# PP_2677 – Quinoprotein dehydrogenase-associated SoxYZ-like carrier, Pseudomonas putida

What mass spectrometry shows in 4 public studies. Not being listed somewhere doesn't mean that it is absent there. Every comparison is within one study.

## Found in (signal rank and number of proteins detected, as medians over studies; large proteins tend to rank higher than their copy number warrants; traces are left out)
cultured cells	rank 1200 of 2300 (2 studies, 960 to 1400)

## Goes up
1 g/L isoprenol vs glucose — Pseudomonas putida KT2440 wild-type cells carrying plasmid pTE518 — quantified only in 1 g/L isoprenol (n=2)
2 g/L isoprenol vs glucose — Pseudomonas putida KT2440 wild-type cells carrying plasmid pTE518 — quantified only in 2 g/L isoprenol (n=2)
1 g/L isoprenol vs no isoprenol — Pseudomonas putida KT2440 carrying an empty vector — quantified only in 1 g/L isoprenol (n=4)

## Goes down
isoprenol vs no isoprenol — Pseudomonas putida KT2440 strain HGL0496 cultured in M9 glucose medium — 6.1× (n=3)
isoprenol vs no isoprenol — Pseudomonas putida KT2440 strain HGL0500 cultured in M9 glucose medium — 24× (n=3)
isoprenol vs no isoprenol — Pseudomonas putida KT2440 strain HGL0638 cultured in M9 glucose medium — 5.7× (n=3)
isoprenol vs no isoprenol — Pseudomonas putida KT2440 strain HGL0640 cultured in M9 glucose medium — 3.7× (n=3)
CRISPRi PP_0368+PP_0751+PP_0813 vs control strain — Pseudomonas putida KT2440 CRISPRi strains engineered for isoprenol production — quantified only in control (n=3)
CRISPRi PP_0368+PP_0751+PP_4189 vs control strain — Pseudomonas putida KT2440 CRISPRi strains engineered for isoprenol production — quantified only in control (n=3)
CRISPRi PP_0368+PP_0812+PP_0813+PP_0815 vs control strain — Pseudomonas putida KT2440 CRISPRi strains engineered for isoprenol production — quantified only in control (n=3)
CRISPRi PP_0368+PP_0812+PP_0815+PP_2136 vs control strain — Pseudomonas putida KT2440 CRISPRi strains engineered for isoprenol production — quantified only in control (n=3); this study has 4 more such comparisons